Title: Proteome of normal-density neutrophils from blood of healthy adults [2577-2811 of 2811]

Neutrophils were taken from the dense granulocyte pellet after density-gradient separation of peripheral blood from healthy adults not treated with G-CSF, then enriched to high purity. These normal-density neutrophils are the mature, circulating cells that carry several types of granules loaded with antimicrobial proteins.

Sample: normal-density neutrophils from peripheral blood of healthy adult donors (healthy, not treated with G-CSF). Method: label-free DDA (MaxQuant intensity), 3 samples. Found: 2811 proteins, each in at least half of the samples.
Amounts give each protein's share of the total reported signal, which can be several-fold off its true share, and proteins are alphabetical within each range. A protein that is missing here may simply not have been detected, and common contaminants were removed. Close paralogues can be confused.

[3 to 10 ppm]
Aladin (AAAS); Acyl-coenzyme A thioesterase 8 (ACOT8); Protein argonaute-2 (AGO2); GTP:AMP phosphotransferase AK3, mitochondrial (AK3); Late secretory pathway protein AVL9 homolog (AVL9); Anamorsin (CIAPIN1); Clathrin heavy chain 2 (CLTCL1); Cleavage and polyadenylation specificity factor subunit 3 (CPSF3); Death domain-containing protein CRADD (CRADD); Cyclic AMP-responsive element-binding protein 1 (CREB1); Quinone oxidoreductase-like protein 1 (CRYZL1); DENN domain-containing protein 4B (DENND4B); Death-inducer obliterator 1 (DIDO1); Protein Dr1 (DR1); E3 ubiquitin-protein ligase DTX3L (DTX3L); Ectonucleoside triphosphate diphosphohydrolase 1 (ENTPD1); GRB10-interacting GYF protein 2 (GIGYF2); General transcription factor II-I (GTF2I); Very-long-chain (3R)-3-hydroxyacyl-CoA dehydratase 3 (HACD3); Putative heat shock protein HSP 90-beta 4 (HSP90AB4P); Insulin-degrading enzyme (IDE); 2-hydroxyacyl-CoA lyase 2 (ILVBL).
Mitochondrial proton/calcium exchanger protein (LETM1); Leucine-rich melanocyte differentiation-associated protein (LRMDA); Maestro heat-like repeat-containing protein family member 1 (MROH1); Mitochondrial amidoxime-reducing component 1 (MTARC1); NADH dehydrogenase [ubiquinone] 1 alpha subcomplex subunit 13 (NDUFA13); Opioid growth factor receptor-like protein 1 (OGFRL1); Origin recognition complex subunit 3 (ORC3); Pyridoxal-dependent decarboxylase domain-containing protein 1 (PDXDC1/PDXDC2P); PDZ domain-containing protein 8 (PDZD8); Mitochondrial-processing peptidase subunit alpha (PMPCA); Phosphomevalonate kinase (PMVK); Pre-mRNA-splicing factor 38A (PRPF38A); Protein PRRC2C (PRRC2C); Prostaglandin E synthase 2 (PTGES2); Tyrosine-protein phosphatase non-receptor type 9 (PTPN9); Partner of Y14 and mago (PYM1); Ras GTPase-activating protein 1 (RASA1); Pre-mRNA-splicing factor RBM22 (RBM22); Proto-oncogene c-Rel (REL); SAM domain-containing protein SAMSN-1 (SAMSN1); Serine/threonine-protein kinase Sgk3 (SGK3); SWI/SNF-related matrix-associated actin-dependent regulator of chromatin subfamily B member 1 (SMARCB1).
Structural maintenance of chromosomes protein 2 (SMC2); Protein SON (SON); Signal recognition particle subunit SRP72 (SRP72); Telomeric repeat-binding factor 2 (TERF2); Transmembrane protein 214 (TMEM214); Gamma-tubulin complex component 3 (TUBGCP3); Ubiquitin-conjugating enzyme E2 J1 (UBE2J1); Regulator of nonsense transcripts 2 (UPF2).

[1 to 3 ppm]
Acyl-coenzyme A thioesterase 11 (ACOT11); Neuroblast differentiation-associated protein AHNAK (AHNAK); Aldehyde dehydrogenase X, mitochondrial (ALDH1B1); Chitobiosyldiphosphodolichol beta-mannosyltransferase (ALG1); Serum amyloid P-component (APCS); Apolipoprotein B-100 (APOB); Apolipoprotein L2 (APOL2); ADP-ribosylation factor GTPase-activating protein 2 (ARFGAP2); Rho GTPase-activating protein 27 (ARHGAP27); Cysteine protease ATG4B (ATG4B); Bromodomain adjacent to zinc finger domain protein 1A (BAZ1A); Bcl-2-associated transcription factor 1 (BCLAF1); Transcription factor BTF3 (BTF3); Calpain-7 (CAPN7); Cell division cycle protein 16 homolog (CDC16); Cyclin-dependent kinase 11B (CDK11B/CDK11A); Centrosomal protein of 170 kDa (CEP170); Mitochondrial intermembrane space import and assembly protein 40 (CHCHD4); Chromodomain-helicase-DNA-binding protein 1 (CHD1/CHD2); Chromodomain-helicase-DNA-binding protein 8 (CHD8/CHD6/CHD7/…); Chloride intracellular channel protein 4 (CLIC4); ATP-dependent Clp protease proteolytic subunit, mitochondrial (CLPP); Lipid scramblase CLPTM1L (CLPTM1L); CCR4-NOT transcription complex subunit 9 (CNOT9); Conserved oligomeric Golgi complex subunit 4 (COG4); COP9 signalosome complex subunit 7b (COPS7B); 2-methoxy-6-polyprenyl-1,4-benzoquinol methylase, mitochondrial (COQ5); Adapter molecule crk (CRK); Cold shock domain-containing protein E1 (CSDE1).
N(G),N(G)-dimethylarginine dimethylaminohydrolase 1 (DDAH1); Derlin-1 (DERL1); Pre-mRNA-splicing factor ATP-dependent RNA helicase DHX16 (DHX16); Exosome complex exonuclease RRP44 (DIS3); Eukaryotic translation initiation factor 1b (EIF1B); Elongator complex protein 1 (ELP1); ER membrane protein complex subunit 3 (EMC3); Transcriptional regulator ERG (ERG); Transcription factor ETV6 (ETV6); Exosome complex component MTR3 (EXOSC6); Exosome complex component RRP45 (EXOSC9); Constitutive coactivator of peroxisome proliferator-activated receptor gamma (FAM120B); Fascin (FSCN1); Follistatin-related protein 3 (FSTL3); Alpha-ketoglutarate-dependent dioxygenase FTO (FTO); FYVE and coiled-coil domain-containing protein 1 (FYCO1); N-acetylgalactosaminyltransferase 7 (GALNT7); Glutaryl-CoA dehydrogenase, mitochondrial (GCDH); Golgin subfamily A member 5 (GOLGA5); Vesicle transport protein GOT1B (GOLT1B); GrpE protein homolog 1, mitochondrial (GRPEL1); General transcription factor IIH subunit 4 (GTF2H4); Granzyme A (GZMA); Histone acetyltransferase type B catalytic subunit (HAT1); HLA class I histocompatibility antigen, alpha chain F (HLA-F); High mobility group nucleosome-binding domain-containing protein 5 (HMGN5); Immunoglobulin lambda constant 3 (IGLC3/IGLC2/IGLC1/…); Protein Red (IK); Interleukin-1 receptor antagonist protein (IL1RN).
Importin-4 (IPO4); Interleukin-1 receptor-associated kinase 4 (IRAK4); Immunity-related GTPase family Q protein (IRGQ); Iron-sulfur cluster assembly enzyme ISCU (ISCU); Protein ITPRID2 (ITPRID2); Tyrosine-protein kinase JAK1 (JAK1); Lysine-specific histone demethylase 1A (KDM1A); La-related protein 7 (LARP7); Galectin-related protein (LGALSL); Leukocyte immunoglobulin-like receptor subfamily A member 5 (LILRA5); Lipopolysaccharide-responsive and beige-like anchor protein (LRBA); E3 ubiquitin-protein ligase LRSAM1 (LRSAM1); Lymphocyte antigen 96 (LY96); Mitogen-activated protein kinase kinase kinase 5 (MAP3K5); Microtubule-associated protein RP/EB family member 2 (MAPRE2); Methyl-CpG-binding domain protein 1 (MBD1); Methyl-CpG-binding domain protein 3 (MBD3); Multiple C2 and transmembrane domain-containing protein 2 (MCTP2); Mediator of RNA polymerase II transcription subunit 23 (MED23); Protein-L-histidine N-pros-methyltransferase (METTL9); Transport and Golgi organization protein 1 homolog (MIA3); Large ribosomal subunit protein uL29m (MRPL47); Myb-binding protein 1A (MYBBP1A); N-alpha-acetyltransferase 16, NatA auxiliary subunit (NAA16); NAD kinase 2, mitochondrial (NADK2); Baculoviral IAP repeat-containing protein 1 (NAIP); NBAS subunit of NRZ tethering complex (NBAS); Condensin complex subunit 3 (NCAPG); NADH dehydrogenase [ubiquinone] 1 alpha subcomplex subunit 12 (NDUFA12).
NADH dehydrogenase [ubiquinone] 1 alpha subcomplex subunit 5 (NDUFA5); Acyl carrier protein, mitochondrial (NDUFAB1); NADH dehydrogenase [ubiquinone] 1 beta subcomplex subunit 1 (NDUFB1); NADH dehydrogenase [ubiquinone] 1 beta subcomplex subunit 9 (NDUFB9); NHS-like protein 2 (NHSL2); Nicotinamide N-methyltransferase (NNMT); 28S rRNA (cytosine(4447)-C(5))-methyltransferase (NOP2); 2'-5'-oligoadenylate synthase 3 (OAS3); Succinyl-CoA:3-ketoacid coenzyme A transferase 1, mitochondrial (OXCT1); Protein mono-ADP-ribosyltransferase PARP9 (PARP9); PDZ and LIM domain protein 2 (PDLIM2); PHD finger protein 6 (PHF6); Cytosolic phospholipase A2 (PLA2G4A); Urokinase-type plasminogen activator (PLAU); Mitochondrial-processing peptidase subunit beta (PMPCB); DNA polymerase delta catalytic subunit (POLD1); DNA-directed RNA polymerase II subunit RPB1 (POLR2A); DNA-directed RNA polymerase II subunit RPB9 (POLR2I); Protein phosphatase 1 regulatory subunit 12B (PPP1R12B); Protein phosphatase 1 regulatory subunit 12C (PPP1R12C); Protein phosphatase inhibitor 2 (PPP1R2/PPP1R2B); Nuclear inhibitor of protein phosphatase 1 (PPP1R8); Serine/threonine-protein phosphatase 4 regulatory subunit 3B (PPP4R3B); Peptidylprolyl isomerase domain and WD repeat-containing protein 1 (PPWD1); Interferon-inducible double-stranded RNA-dependent protein kinase activator A (PRKRA); U4/U6 small nuclear ribonucleoprotein Prp4 (PRPF4); Peptidyl-tRNA hydrolase 2, mitochondrial (PTRH2); RalA-binding protein 1 (RALBP1); Splicing factor 45 (RBM17).
Recombining binding protein suppressor of hairless (RBPJ); Replication factor C subunit 2 (RFC2); E3 ubiquitin-protein ligase BRE1B (RNF40); Regulation of nuclear pre-mRNA domain-containing protein 2 (RPRD2); Ribosomal L1 domain-containing protein 1 (RSL1D1); Ribosome maturation protein SBDS (SBDS); Myotubularin-related protein 5 (SBF1); Splicing factor, arginine/serine-rich 19 (SCAF1); Secernin-2 (SCRN2); Protein transport protein Sec24A (SEC24A); Protein sel-1 homolog 1 (SEL1L); Probable helicase senataxin (SETX); SH2 domain-containing protein 3C (SH2D3C); Solute carrier family 12 member 6 (SLC12A6); Solute carrier family 12 member 9 (SLC12A9); Kanadaptin (SLC4A1AP); Ankyrin repeat domain-containing protein SOWAHD (SOWAHD); Protein phosphatase Slingshot homolog 2 (SSH2); Signal transducing adapter molecule 1 (STAM); Syntaxin-8 (STX8); Extracellular sulfatase Sulf-2 (SULF2); Inactive C-alpha-formylglycine-generating enzyme 2 (SUMF2); Transforming acidic coiled-coil-containing protein 1 (TACC1); Telomeric repeat-binding factor 2-interacting protein 1 (TERF2IP); Transforming growth factor beta-1 proprotein (TGFB1); THO complex subunit 3 (THOC3); Toll-like receptor 1 (TLR1); Transmembrane and ubiquitin-like domain-containing protein 2 (TMUB2); TNFAIP3-interacting protein 2 (TNIP2).
Torsin-1B (TOR1B); E3 ubiquitin-protein ligase TRIM33 (TRIM33); tRNA (adenine(58)-N(1))-methyltransferase non-catalytic subunit TRM6 (TRMT6); Elongation factor Ts, mitochondrial (TSFM); Ubiquitin-associated protein 1 (UBAP1); UBX domain-containing protein 4 (UBXN4); UDP-glucose 6-dehydrogenase (UGDH); Protein unc-93 homolog B1 (UNC93B1); Intermembrane lipid transfer protein VPS13C (VPS13C); V-type immunoglobulin domain-containing suppressor of T-cell activation (VSIR); pre-mRNA 3' end processing protein WDR33 (WDR33); WD repeat-containing protein 7 (WDR7); WD repeat-containing protein 70 (WDR70); Pre-mRNA-splicing regulator WTAP (WTAP); Pre-mRNA-splicing factor SYF1 (XAB2); Zinc finger CCCH domain-containing protein 11A (ZC3H11A); Palmitoyltransferase ZDHHC18 (ZDHHC18); Zinc finger RNA-binding protein (ZFR); Zinc finger protein 638 (ZNF638).

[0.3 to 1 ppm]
BAG family molecular chaperone regulator 4 (BAG4); HLA class II histocompatibility antigen gamma chain (CD74); CUGBP Elav-like family member 1 (CELF1); ATP-dependent DNA/RNA helicase DHX36 (DHX36); Cytoplasmic dynein 1 light intermediate chain 2 (DYNC1LI2); General transcription factor IIF subunit 1 (GTF2F1); Phosphatidylinositol 3,4,5-trisphosphate 5-phosphatase 2 (INPPL1); Protein IWS1 homolog (IWS1); Histone-lysine N-methyltransferase 2D (KMT2D); Small ribosomal subunit protein mS27 (MRPS27); Myosin-11 (MYH11); Condensin complex subunit 2 (NCAPH); PAX3- and PAX7-binding protein 1 (PAXBP1); 6-phosphofructo-2-kinase/fructose-2,6-bisphosphatase 3 (PFKFB3); Ran-binding protein 9 (RANBP9).
RNA-binding motif, single-stranded-interacting protein 1 (RBMS1/RBMS3); Regulator of G-protein signaling 18 (RGS18); Arginine/serine-rich coiled-coil protein 2 (RSRC2); TATA element modulatory factor (TMF1).